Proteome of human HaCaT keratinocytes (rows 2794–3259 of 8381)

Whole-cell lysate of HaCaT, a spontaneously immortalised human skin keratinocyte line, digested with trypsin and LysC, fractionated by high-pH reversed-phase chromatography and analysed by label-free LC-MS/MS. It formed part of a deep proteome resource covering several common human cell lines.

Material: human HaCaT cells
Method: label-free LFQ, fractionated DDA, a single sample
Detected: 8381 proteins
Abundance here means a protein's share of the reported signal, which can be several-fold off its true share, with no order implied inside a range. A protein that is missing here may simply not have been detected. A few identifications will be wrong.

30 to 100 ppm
Gene	Name
A0A1W2PRB8	Cofactor required for Sp1 transcriptional activation subunit 6
A0A384MTJ7	aldehyde dehydrogenase (NAD(+))
AAGAB	Alpha- and gamma-adaptin-binding protein p34
AAK1	AP2-associated protein kinase 1
AAMP	Angio-associated migratory cell protein
AARS2	Alanine--tRNA ligase, mitochondrial
ABHD12	Lysophosphatidylserine lipase ABHD12
ABLIM1	
ACAA1	3-ketoacyl-CoA thiolase, peroxisomal
ACADSB	Short/branched chain specific acyl-CoA dehydrogenase, mitochondrial
ACOX1	Peroxisomal acyl-coenzyme A oxidase 1
ACSS2	Acetyl-coenzyme A synthetase, cytoplasmic
ADRM1	Proteasomal ubiquitin receptor ADRM1
AGFG1	Arf-GAP domain and FG repeat-containing protein 1
AGPAT5	1-acyl-sn-glycerol-3-phosphate acyltransferase epsilon
AGRN	Agrin
AK6	Adenylate kinase isoenzyme 6
AKAP8L	A-kinase anchor protein 8-like
ALAD	Delta-aminolevulinic acid dehydratase
ALDH2	Aldehyde dehydrogenase, mitochondrial
ALDH6A1	Methylmalonate-semialdehyde/malonate-semialdehyde dehydrogenase [acylating], mitochondrial
AMPD2	AMP deaminase 2
ANP32E	Acidic leucine-rich nuclear phosphoprotein 32 family member E
AP1G2	AP-1 complex subunit gamma-like 2
AP2S1	AP-2 complex subunit sigma
AP3S1	AP-3 complex subunit sigma-1
APIP	Methylthioribulose-1-phosphate dehydratase
APLP2	Amyloid beta precursor like protein 2
APOL2	Apolipoprotein L2
APOO	MICOS complex subunit MIC26
ARHGAP17	Rho GTPase-activating protein 17
ARHGAP5	Rho GTPase-activating protein 5
ARHGEF18	Rho/Rac guanine nucleotide exchange factor 18
ARHGEF5	Rho guanine nucleotide exchange factor 5
ARL1	ADP-ribosylation factor-like protein 1
ARL6IP5	PRA1 family protein 3
ARMC6	Armadillo repeat-containing protein 6
ARMH3	Armadillo-like helical domain-containing protein 3
ASCC2	Activating signal cointegrator 1 complex subunit 2
ASL	Argininosuccinate lyase
ATP2C1	Calcium-transporting ATPase type 2C member 1
ATP6V0A1	V-type proton ATPase 116 kDa subunit a 1
ATP6V0D1	V-type proton ATPase subunit d 1
ATRX	Transcriptional regulator ATRX
AUP1	Lipid droplet-regulating VLDL assembly factor AUP1
B3KTS4	cDNA FLJ38665 fis, clone HLUNG2003378, highly similar to Rho guanine nucleotide exchange factor 16
B4DL32	Keratin, type II cytoskeletal 5
B4DN80	Peptidyl-prolyl cis-trans isomerase
B7Z6D1	DNA-directed RNA polymerase II subunit RPB3
BAG2	BAG family molecular chaperone regulator 2
BASP1	Brain acid soluble protein 1
BAZ2A	Bromodomain adjacent to zinc finger domain protein 2A
BCAR3	Breast cancer anti-estrogen resistance protein 3
BLM	RecQ-like DNA helicase BLM
BLMH	Bleomycin hydrolase
BOD1L1	Biorientation of chromosomes in cell division protein 1-like 1
BPTF	Bromodomain PHD finger transcription factor
BRD3	Bromodomain-containing protein 3
BTAF1	TATA-binding protein-associated factor 172
BUD23	18S rRNA (guanine-N(7))-methyltransferase
C11orf68	UPF0696 protein C11orf68
CACHD1	VWFA and cache domain-containing protein 1
CAMSAP1	Calmodulin-regulated spectrin-associated protein 1
CAMSAP2	Calmodulin-regulated spectrin-associated protein 2
CAPN2	Calpain-2 catalytic subunit
CARD19	Caspase recruitment domain-containing protein 19
CASP2	Caspase-2
CCS	Copper chaperone for superoxide dismutase
CDC20	Cell division cycle protein 20 homolog
CDC23	Cell division cycle protein 23 homolog
CDC40	Pre-mRNA-processing factor 17
CDC42BPA	Serine/threonine-protein kinase MRCK alpha
CDCA8	Borealin
CDCP1	CUB domain-containing protein 1
CDH2	Cadherin-2
CDK5	Cyclin-dependent kinase 5
CEP55	Centrosomal protein of 55 kDa
CFDP1	Craniofacial development protein 1
CIZ1	Cip1-interacting zinc finger protein
CKAP2	Cytoskeleton-associated protein 2
CLIP2	CAP-Gly domain-containing linker protein 2
CMSS1	Protein CMSS1
CNOT3	CCR4-NOT transcription complex subunit 3
CNOT9	CCR4-NOT transcription complex subunit 9
COG1	Conserved oligomeric Golgi complex subunit 1
COG3	Conserved oligomeric Golgi complex subunit 3
COG5	Conserved oligomeric Golgi complex subunit 5
COG7	Conserved oligomeric Golgi complex subunit 7
COL7A1	Collagen alpha-1(VII) chain
CREBZF	CREB/ATF bZIP transcription factor
CSRP2	Cysteine and glycine-rich protein 2
CTPS2	CTP synthase 2
CWC27	Spliceosome-associated protein CWC27 homolog
CYP2S1	Cytochrome P450 2S1
CYP4F12	Cytochrome P450 4F12
DAB2IP	Disabled homolog 2-interacting protein
DBR1	Lariat debranching enzyme
DCD	Dermcidin
DCTN3	Dynactin subunit 3
DCUN1D5	DCN1-like protein 5
DDX52	Probable ATP-dependent RNA helicase DDX52
DHRS1	Dehydrogenase/reductase SDR family member 1
DHRS4/DHRS4L2	Dehydrogenase/reductase SDR family member 4
DHRS7	Dehydrogenase/reductase SDR family member 7
DHX37	Probable ATP-dependent RNA helicase DHX37
DHX57	Putative ATP-dependent RNA helicase DHX57
DLG5	Disks large homolog 5
DNAAF10	Dynein axonemal assembly factor 10
DNAJA4	DnaJ homolog subfamily A member 4
DNAJC19	Mitochondrial import inner membrane translocase subunit TIM14
DNMBP	Dynamin-binding protein
DNPH1	5-hydroxymethyl-dUMP N-hydrolase
DOCK9	Dedicator of cytokinesis 9
DOHH	Deoxyhypusine hydroxylase
DPY30	Protein dpy-30 homolog
DRAP1	Dr1-associated corepressor
DSC2	Desmocollin-2
DTD1	D-aminoacyl-tRNA deacylase 1
DUSP3	Dual specificity protein phosphatase 3
ECHDC1	Ethylmalonyl-CoA decarboxylase
EED	Polycomb protein EED
EEF2K	Eukaryotic elongation factor 2 kinase
EIF2B5	Translation initiation factor eIF2B subunit epsilon
EIF2D	Eukaryotic translation initiation factor 2D
ELP3	Elongator complex protein 3
EML3	Echinoderm microtubule-associated protein-like 3
EP400	E1A-binding protein p400
EPS8L1	Epidermal growth factor receptor kinase substrate 8-like protein 1
ESRP2	Epithelial splicing regulatory protein 2
EXOC1	Exocyst complex component 1
EXOC6B	Exocyst complex component 6B
EXOC8	Exocyst complex component 8
EXOSC5	Exosome complex component RRP46
EXOSC9	Exosome complex component RRP45
FAH	Fumarylacetoacetase
FAHD2A	Oxaloacetate tautomerase FAHD2A, mitochondrial
FAM91A1	Protein FAM91A1
FBRSL1	Fibrosin-1-like protein
FDFT1	Squalene synthase
FDX1	Adrenodoxin, mitochondrial
FERMT2	Fermitin family homolog 2
FIP1L1	Pre-mRNA 3'-end-processing factor FIP1
FKBP11	Peptidyl-prolyl cis-trans isomerase FKBP11
FLAD1	FAD synthase
FNTA	Protein farnesyltransferase/geranylgeranyltransferase type-1 subunit alpha
FOSL1	Fos-related antigen 1
FOXRED1	FAD-dependent oxidoreductase domain-containing protein 1
FRG1	Protein FRG1
FRYL	Protein furry homolog-like
FZD6	Frizzled-6
GALK1	Galactokinase
GBA1	Lysosomal acid glucosylceramidase
GCC1	GRIP and coiled-coil domain-containing protein 1
GID8	Glucose-induced degradation protein 8 homolog
GNA13	Guanine nucleotide-binding protein subunit alpha-13
GNAI3	Guanine nucleotide-binding protein G(i) subunit alpha-3
GNAQ	Guanine nucleotide-binding protein G(q) subunit alpha
GNB1L	Guanine nucleotide-binding protein subunit beta-like protein 1
GNB2L1	
GNG5	Guanine nucleotide-binding protein G(I)/G(S)/G(O) subunit gamma-5
GNL3L	Guanine nucleotide-binding protein-like 3-like protein
GNPAT	Dihydroxyacetone phosphate acyltransferase
GNPNAT1	Glucosamine 6-phosphate N-acetyltransferase
GOLGA1	Golgin subfamily A member 1
GPAA1	GPI-anchor transamidase component GPAA1
GPATCH4	G patch domain-containing protein 4
GPT2	Alanine aminotransferase 2
GPX1	Glutathione peroxidase 1
GRK2	Beta-adrenergic receptor kinase 1
GTF2B	Transcription initiation factor IIB
GTF2E1	General transcription factor IIE subunit 1
GTF3C2	General transcription factor 3C polypeptide 2
GTF3C3	General transcription factor 3C polypeptide 3
H1-3	Histone H1.3
HDAC7	Histone deacetylase 7
HIKESHI	Protein Hikeshi
HINT2	Adenosine 5'-monophosphoramidase HINT2
HMCES	Abasic site processing protein HMCES
HMMR	Hyaluronan mediated motility receptor
HOOK3	Protein Hook homolog 3
HSP90AB4P	Putative heat shock protein HSP 90-beta 4
HTRA2	Serine protease HTRA2, mitochondrial
HYPK	Huntingtin-interacting protein K
IFIT3	Interferon-induced protein with tetratricopeptide repeats 3
IKBIP	Inhibitor of nuclear factor kappa-B kinase-interacting protein
IMP3	U3 small nucleolar ribonucleoprotein protein IMP3
IMP4	U3 small nucleolar ribonucleoprotein protein IMP4
INTS7	Integrator complex subunit 7
IRF2BP1	Interferon regulatory factor 2-binding protein 1
IST1	IST1 homolog
IWS1	Protein IWS1 homolog
JMJD6	Bifunctional arginine demethylase and lysyl-hydroxylase JMJD6
K4EN11	GAPDH
KEAP1	Kelch-like ECH-associated protein 1
KGD4	Alpha-ketoglutarate dehydrogenase component 4
KIAA1033	KIAA1033 protein
KIF14	Kinesin-like protein KIF14
KIF1B	Kinesin-like protein KIF1B
KIF1C	Kinesin-like protein KIF1C
KLC3	Kinesin light chain 3
KLF5	Krueppel-like factor 5
KNSTRN	Small kinetochore-associated protein
KYAT3	Kynurenine--oxoglutarate transaminase 3
LARP7	La-related protein 7
LGALS8	Galectin-8
LGALSL	Galectin-related protein
LIMS1	LIM and senescent cell antigen-like-containing domain protein 1
LLGL2	LLGL scribble cell polarity complex component 2
LRP1	Prolow-density lipoprotein receptor-related protein 1
LRRFIP2	Leucine-rich repeat flightless-interacting protein 2
LSM14A	Protein LSM14 homolog A
LSM3	U6 snRNA-associated Sm-like protein LSm3
LSM6	U6 snRNA-associated Sm-like protein LSm6
LSM8	U6 snRNA-associated Sm-like protein LSm8
LSR	Lipolysis-stimulated lipoprotein receptor
LTN1	E3 ubiquitin-protein ligase listerin
LTV1	Protein LTV1 homolog
LUC7L	Putative RNA-binding protein Luc7-like 1
LYRM7	Complex III assembly factor LYRM7
LZIC	Protein LZIC
LZTFL1	Leucine zipper transcription factor-like protein 1
MAGT1	Dolichyl-diphosphooligosaccharide--protein glycosyltransferase subunit MAGT1
MAN1B1	Endoplasmic reticulum mannosyl-oligosaccharide 1,2-alpha-mannosidase
MAP1S	Microtubule-associated protein 1S
MAP4K5	Mitogen-activated protein kinase kinase kinase kinase 5
MAPK3	Mitogen-activated protein kinase 3
MCCC1	Methylcrotonoyl-CoA carboxylase subunit alpha, mitochondrial
MED1	Mediator of RNA polymerase II transcription subunit 1
MED12	Mediator of RNA polymerase II transcription subunit 12
MEPCE	7SK snRNA methylphosphate capping enzyme
METTL13	eEF1A lysine and N-terminal methyltransferase
METTL26	Methyltransferase-like 26
MFN2	Mitofusin-2
MICAL3	[F-actin]-monooxygenase MICAL3
MINK1	Misshapen-like kinase 1
MLKL	Mixed lineage kinase domain-like protein
MMUT	Methylmalonyl-CoA mutase, mitochondrial
MON2	Protein MON2 homolog
MORF4L2	Mortality factor 4-like protein 2
MPG	DNA-3-methyladenine glycosylase
MRPL27	Large ribosomal subunit protein bL27m
MRPL40	Large ribosomal subunit protein mL40
MRPL41	Large ribosomal subunit protein mL41
MRPL48	Large ribosomal subunit protein mL48
MRPL49	Large ribosomal subunit protein mL49
MRPL58	Large ribosomal subunit protein mL62
MRPL9	Large ribosomal subunit protein bL9m
MRPS16	Small ribosomal subunit protein bS16m
MRPS17	Small ribosomal subunit protein uS17m
MRPS18A	Large ribosomal subunit protein mL66
MRPS24	Small ribosomal subunit protein uS3m
MRPS28	Small ribosomal subunit protein bS1m
MRPS6	Small ribosomal subunit protein bS6m
MT-CO1	Cytochrome c oxidase subunit 1
MT-CO3	Cytochrome c oxidase subunit 3
MT-CYB	Cytochrome b
MTA1	Metastasis-associated protein MTA1
MTHFD2	Bifunctional methylenetetrahydrofolate dehydrogenase/cyclohydrolase, mitochondrial
MTPAP	Poly(A) RNA polymerase, mitochondrial
MTR	Methionine synthase
MVD	Diphosphomevalonate decarboxylase
MYCBP2	E3 ubiquitin-protein ligase MYCBP2
MYO18B	Unconventional myosin-XVIIIb
MYO5A	Unconventional myosin-Va
MYO5B	Unconventional myosin-Vb
NAA35	N-alpha-acetyltransferase 35, NatC auxiliary subunit
NBN	Nibrin
NCBP3	Nuclear cap-binding protein subunit 3
NCK1	SH2/SH3 adapter protein NCK1
NCOR1	Nuclear receptor corepressor 1
NDE1	Nuclear distribution protein nudE homolog 1
NDUFA7	NADH dehydrogenase [ubiquinone] 1 alpha subcomplex subunit 7
NDUFAF2	NADH dehydrogenase [ubiquinone] 1 alpha subcomplex assembly factor 2
NDUFAF4	NADH dehydrogenase [ubiquinone] 1 alpha subcomplex assembly factor 4
NDUFB11	NADH dehydrogenase [ubiquinone] 1 beta subcomplex subunit 11, mitochondrial
NDUFB4	NADH dehydrogenase [ubiquinone] 1 beta subcomplex subunit 4
NDUFC2/NDUFC2-KCTD14	NADH dehydrogenase [ubiquinone] 1 subunit C2
NDUFS8	NADH dehydrogenase [ubiquinone] iron-sulfur protein 8, mitochondrial
NECTIN4	Nectin-4
NELFCD	Negative elongation factor C/D
NHSL3	NHS-like protein 3
NOL10	Nucleolar protein 10
NOL11	Nucleolar protein 11
NOL7	U3 small nucleolar RNA-associated protein NOL7
NOP10	H/ACA ribonucleoprotein complex subunit 3
NOP53	Ribosome biogenesis protein NOP53
NOVA2	RNA-binding protein Nova-2
NR3C1	Glucocorticoid receptor
NT5C	5'(3')-deoxyribonucleotidase, cytosolic type
NTPCR	Cancer-related nucleoside-triphosphatase
NUDT9	ADP-ribose pyrophosphatase, mitochondrial
NUMB	Protein numb homolog
NUP58	Nucleoporin p58/p45
OBSL1	Obscurin-like protein 1
OCLN	Occludin
ODR4	Protein odr-4 homolog
ORMDL2	ORM1-like protein 2
OSBPL11	Oxysterol-binding protein-related protein 11
OSBPL9	Oxysterol-binding protein-related protein 9
OSGEP	tRNA N6-adenosine threonylcarbamoyltransferase
OVCA2	Esterase OVCA2
PAFAH1B2	Platelet-activating factor acetylhydrolase IB subunit alpha2
PAK4	Serine/threonine-protein kinase PAK 4
PALLD	Palladin
PARP9	Protein mono-ADP-ribosyltransferase PARP9
PATJ	InaD-like protein
PCLAF	PCNA-associated factor
PCNT	Pericentrin
PDPK1/PDPK2P	3-phosphoinositide-dependent protein kinase 1
PEX14	Peroxisomal membrane protein PEX14
PGM5	Phosphoglucomutase-like protein 5
PHAX	Phosphorylated adapter RNA export protein
PHF3	PHD finger protein 3
PI4K2A	Phosphatidylinositol 4-kinase type 2-alpha
PIH1D1	PIH1 domain-containing protein 1
PLCD1	1-phosphatidylinositol 4,5-bisphosphate phosphodiesterase delta-1
PLCD3	1-phosphatidylinositol 4,5-bisphosphate phosphodiesterase delta-3
PLEKHA5	Pleckstrin homology domain-containing family A member 5
PLEKHG3	Pleckstrin homology domain-containing family G member 3
PLK1	Serine/threonine-protein kinase PLK1
PNO1	RNA-binding protein PNO1
PODXL	Podocalyxin
POLE	DNA polymerase epsilon catalytic subunit A
POLR1B	DNA-directed RNA polymerase I subunit RPA2
POLR1E	DNA-directed RNA polymerase I subunit RPA49
POLR2G	DNA-directed RNA polymerase II subunit RPB7
POLRMT	DNA-directed RNA polymerase, mitochondrial
POM121C	Nuclear envelope pore membrane protein POM 121C
POMP	Proteasome maturation protein
POTEE	POTE ankyrin domain family member E
PPHLN1	Periphilin 1
PPP2R5C	Serine/threonine-protein phosphatase 2A 56 kDa regulatory subunit gamma isoform
PPP2R5E	Serine/threonine-protein phosphatase 2A 56 kDa regulatory subunit epsilon isoform
PPP4R1	Serine/threonine-protein phosphatase 4 regulatory subunit 1
PPP4R2	Serine/threonine-protein phosphatase 4 regulatory subunit 2
PPP4R3A	Serine/threonine-protein phosphatase 4 regulatory subunit 3A
PPP6C	Serine/threonine-protein phosphatase 6 catalytic subunit
PPP6R1	Serine/threonine-protein phosphatase 6 regulatory subunit 1
PPT1	Palmitoyl-protein thioesterase 1
PRCC	Proline-rich protein PRCC
PREB	Guanine nucleotide-exchange factor SEC12
PRR14	Proline-rich protein 14
PSMB9	Proteasome subunit beta type-9
PSMG1	Proteasome assembly chaperone 1
PSTPIP2	Proline-serine-threonine phosphatase-interacting protein 2
PTPN13	Tyrosine-protein phosphatase non-receptor type 13
PTPRK	Protein-tyrosine-phosphatase
PTRH1	Peptidyl-tRNA hydrolase
Q5U0L9	Homer protein homolog 3
QDPR	Dihydropteridine reductase
QSER1	Glutamine and serine-rich protein 1
QTRT2	Queuine tRNA-ribosyltransferase accessory subunit 2
RABGGTB	Geranylgeranyl transferase type-2 subunit beta
RAI14	Ankycorbin
RBM12B	RNA-binding protein 12B
RING1	E3 ubiquitin-protein ligase RING1
RIPK1	Receptor-interacting serine/threonine-protein kinase 1
RNF114	E3 ubiquitin-protein ligase RNF114
RPAP1	RNA polymerase II-associated protein 1
RPE	Ribulose-phosphate 3-epimerase
RTCA	RNA 3'-terminal phosphate cyclase
RTF2	Replication termination factor 2
SAAL1	Protein SAAL1
SAR1B	Small COPII coat GTPase SAR1B
SCAF4	SR-related and CTD-associated factor 4
SCAF8	SR-related and CTD-associated factor 8
SCO2	Protein SCO2 homolog, mitochondrial
SDE2	Splicing regulator SDE2
SDHC	Succinate dehydrogenase cytochrome b560 subunit, mitochondrial
SEC11A	Signal peptidase complex catalytic subunit SEC11A
SEC24A	Protein transport protein Sec24A
SENP3	Sentrin-specific protease 3
SFSWAP	Splicing factor, suppressor of white-apricot homolog
SH3BGRL	Adapter SH3BGRL
SH3PXD2B	SH3 and PX domain-containing protein 2B
SMAD1	Mothers against decapentaplegic homolog 1
SMAP	Small acidic protein
SMYD5	Protein-lysine N-trimethyltransferase SMYD5
SNTB2	Beta-2-syntrophin
SNX9	Sorting nexin-9
SOX15	Transcription factor SOX-15
SPEN	Msx2-interacting protein
SPIN1	Spindlin-1
SPTLC2	Serine palmitoyltransferase 2
SRGAP2	SLIT-ROBO Rho GTPase-activating protein 2
SSU72	RNA polymerase II subunit A C-terminal domain phosphatase SSU72
STAMBP	STAM-binding protein
STK3	Serine/threonine-protein kinase 3
SUGP2	SURP and G-patch domain-containing protein 2
SURF2	Surfeit locus protein 2
SYNJ2BP	Synaptojanin-2-binding protein
TAB1	TGF-beta-activated kinase 1 and MAP3K7-binding protein 1
TACC3	Transforming acidic coiled-coil-containing protein 3
TACO1	Translational activator of cytochrome c oxidase 1
TANC1	Protein TANC1
TAP2	Antigen peptide transporter 2
TASOR	Protein TASOR
TBC1D23	TBC1 domain family member 23
TBC1D4	TBC1 domain family member 4
TCEAL4	Transcription elongation factor A protein-like 4
TCF20	Transcription factor 20
TFB1M	Dimethyladenosine transferase 1, mitochondrial
TGFBI	Transforming growth factor-beta-induced protein ig-h3
THADA	tRNA (32-2'-O)-methyltransferase regulator THADA
THOC5	THO complex subunit 5
THYN1	Thymocyte nuclear protein 1
TMCO1	Calcium load-activated calcium channel
TNPO2	Transportin-2
TOR1B	Torsin-1B
TRIM26	Tripartite motif-containing protein 26
TRIM32	E3 ubiquitin-protein ligase TRIM32
TRIM56	E3 ubiquitin-protein ligase TRIM56
TRIO	Triple functional domain protein
TRIP4	Activating signal cointegrator 1
TRNT1	CCA tRNA nucleotidyltransferase 1, mitochondrial
TSSC4	U5 small nuclear ribonucleoprotein TSSC4
TTC4	Tetratricopeptide repeat protein 4
TTF2	Transcription termination factor 2
TTN	Titin
TXNRD2	Thioredoxin reductase 2, mitochondrial
UBAP2	Ubiquitin-associated protein 2
UBE2A	Ubiquitin-conjugating enzyme E2 A
UBE4B	Ubiquitin conjugation factor E4 B
UBFD1	Ubiquitin domain-containing protein UBFD1
UBR2	E3 ubiquitin-protein ligase UBR2
UFM1	Ubiquitin-fold modifier 1
UPF2	Regulator of nonsense transcripts 2
URB2	Unhealthy ribosome biogenesis protein 2 homolog
UTP11	Probable U3 small nucleolar RNA-associated protein 11
UTP25	U3 small nucleolar RNA-associated protein 25 homolog
VPS11	
VPS25	Vacuolar protein-sorting-associated protein 25
VPS28	Vacuolar protein sorting-associated protein 28 homolog
VPS36	Vacuolar protein-sorting-associated protein 36
VPS51	Vacuolar protein sorting-associated protein 51 homolog
VPS52	Vacuolar protein sorting-associated protein 52 homolog
WDR76	WD repeat-containing protein 76
WIZ	WIZ zinc finger
WLS	Protein wntless homolog
XPO4	Exportin-4
XRCC1	DNA repair protein XRCC1
YTHDC2	3'-5' RNA helicase YTHDC2
ZGPAT	Zinc finger CCCH-type with G patch domain-containing protein
ZNF622	Cytoplasmic 60S subunit biogenesis factor ZNF622

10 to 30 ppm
Gene	Protein
ATXN2	Ataxin 2
CASP3	Caspase-3
CPD	Carboxypeptidase D
DCAF1	DDB1- and CUL4-associated factor 1
DNAJC11	DnaJ homolog subfamily C member 11
GSDME	Gasdermin-E
KIDINS220	Kinase D-interacting substrate of 220 kDa
MAP2K4	Dual specificity mitogen-activated protein kinase kinase 4
MARK3	MAP/microtubule affinity-regulating kinase 3
MRPL3	Large ribosomal subunit protein uL3m
PALS2	Protein PALS2
PEX19/DCAF8	Peroxisomal biogenesis factor 19
PEX5	Peroxisomal targeting signal 1 receptor
PLXNA1	Plexin-A1
POLR1F	DNA-directed RNA polymerase I subunit RPA43
QSOX2	Sulfhydryl oxidase 2
RAD51	DNA repair protein RAD51 homolog 1
RFK	Riboflavin kinase
SEL1L	Protein sel-1 homolog 1
TTI1	TELO2-interacting protein 1 homolog
XPR1	Solute carrier family 53 member 1
ZDHHC5	Palmitoyltransferase ZDHHC5